## 1-Octadecanol

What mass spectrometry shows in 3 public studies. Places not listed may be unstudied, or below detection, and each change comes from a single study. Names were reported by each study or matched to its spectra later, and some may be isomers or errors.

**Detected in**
- mother bulb (Corydalis yanhusuo); 1 study
- son bulb (Corydalis yanhusuo); 1 study
- fruit (Eriobotrya japonica); 1 study
- fruit (Prunus armeniaca); 1 study